Title: hisF1, Imidazole glycerol phosphate synthase subunit hisF1 in Pseudomonas aeruginosa

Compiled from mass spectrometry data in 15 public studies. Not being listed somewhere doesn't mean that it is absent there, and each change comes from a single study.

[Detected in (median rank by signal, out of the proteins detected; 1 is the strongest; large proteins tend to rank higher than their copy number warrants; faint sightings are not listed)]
- cultured cells  #820 of 2600 (10 studies, middle half 670 to 840)
- cultured cells (Pseudomonas aeruginosa with Pseudomonas phage phiKZ)  #1300 of 3000 (2 studies, 740 to 1800)
- intracellular in epithelial cells (Pseudomonas aeruginosa with Homo sapiens)  #1700 of 4200 (1 study)
- cultured cells (Pseudomonas aeruginosa with Pseudomonas phage WCHPA-P1)  #2100 of 3400 (1 study)

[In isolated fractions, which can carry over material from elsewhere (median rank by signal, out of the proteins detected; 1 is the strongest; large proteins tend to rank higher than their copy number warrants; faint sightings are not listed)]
- cultured cells, soluble fraction  #500 of 2200 (1 study)

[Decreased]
- hydrogen peroxide (2 h) vs untreated 2 h control — Pseudomonas aeruginosa clinical isolate LESB58 grown in cation-adjusted Mueller-Hinton broth — 1.6-fold (n=4)
- oxaborole-resistant mutant 5 vs wild type — Pseudomonas aeruginosa cultured in LB medium to early stationary phase — 2.3-fold (n=4)

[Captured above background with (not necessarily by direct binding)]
- heme probe IW39 vs DMSO, cells grown in minimal medium — probe-labelled, biotin-enriched proteins from Pseudomonas aeruginosa PAO1 cells — 2.2-fold (n=4)